Uncharacterized protein, isoform B (Dmel\CG7675), Drosophila melanogaster [Q9VE80]

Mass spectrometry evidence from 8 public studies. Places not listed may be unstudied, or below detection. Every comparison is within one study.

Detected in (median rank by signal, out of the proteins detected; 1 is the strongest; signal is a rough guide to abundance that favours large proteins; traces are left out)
- head [no. 550 of 5100 (2 studies, 390 to 720)]
- prepupa [no. 760 of 6900 (1 study)]
- larva [no. 720 of 5100 (2 studies, 570 to 860)]
- whole body [no. 1200 of 4300 (2 studies, 960 to 1400)]
- testis [no. 1400 of 5700 (1 study)]
- flight muscle [no. 1100 of 2200 (1 study)]

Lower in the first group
- salm knockdown vs wild type, in indirect flight muscles of adult Drosophila melanogaster: 1.6× (n=2)

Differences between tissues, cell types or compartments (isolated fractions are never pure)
- jump muscle vs flight muscle, in Drosophila melanogaster: 1.5× lower (n=2)